**Septin14 (Septin-14) in Mus musculus [Q9DA97]**

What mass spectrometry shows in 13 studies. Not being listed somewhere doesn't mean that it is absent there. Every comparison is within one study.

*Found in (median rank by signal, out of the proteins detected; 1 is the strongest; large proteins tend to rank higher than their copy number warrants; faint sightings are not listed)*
- testis  rank 920 of 5900 (7 studies, 580 to 1500)
- round spermatids  rank 2900 of 5200 (1 study)

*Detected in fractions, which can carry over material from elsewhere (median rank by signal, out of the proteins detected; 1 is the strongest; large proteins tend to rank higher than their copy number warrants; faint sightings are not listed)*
- striatum, synaptosomes  rank 100 of 7800 (1 study)

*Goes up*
- CD8+ T cells from wild-type mice | CD3/CD28 stimulation for 48 h vs not stimulated, Foxk1 knockout | 2.2-fold (n=4)
- oocytes isolated from mouse ovaries | postnatal day 5 vs day 2 | quantified only in P5 (n=6)
- testis of six-week-old male C57 mice | NHWD870 (4 mg/kg, 3 weeks) vs untreated | 1.4-fold (n=3)

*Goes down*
- oocytes isolated from mouse ovaries | postnatal day 15 vs day 10 | 1.9-fold (n=6)
- 24 h urine collections from adult LRP2(fl/fl);apoE-Cre mice | proximal tubule megalin deletion vs Cre-negative control, before cardiac arrest and CPR | 6-fold (n=2)